**SPCC550.15c – Cytoplasmic 60S subunit biogenesis factor SPCC550.15c in Schizosaccharomyces pombe**

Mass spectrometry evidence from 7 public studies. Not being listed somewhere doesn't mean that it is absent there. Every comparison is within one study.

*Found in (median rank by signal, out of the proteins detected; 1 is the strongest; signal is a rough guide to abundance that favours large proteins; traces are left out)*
cultured cells  rank 1100 of 2400 (4 studies, 670 to 1500)

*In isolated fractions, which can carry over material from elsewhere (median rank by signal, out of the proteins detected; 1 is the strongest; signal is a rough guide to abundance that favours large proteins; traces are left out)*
cultured cells, culture medium  rank 620 of 2800 (1 study)

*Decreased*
phosphate-free medium for 4 h vs before starvation — Schizosaccharomyces pombe whole-cell lysates — 1.4×
phosphate-free medium for 8 h vs before starvation — Schizosaccharomyces pombe whole-cell lysates — 2×
phosphate-free medium for 12 h vs before starvation — Schizosaccharomyces pombe whole-cell lysates — 2.3×
phosphate-free medium for 24 h vs before starvation — Schizosaccharomyces pombe whole-cell lysates — 2.3×
phosphate starvation for 12 h vs phosphate-replete medium — culture medium of Schizosaccharomyces pombe cells grown in defined synthetic medium for 12 h — 2.8× (n=3)

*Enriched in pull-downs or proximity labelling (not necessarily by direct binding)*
Hap2-GFP pull-down vs untagged control — anti-GFP pull-downs from fission yeast cells — 2.9× (n=3)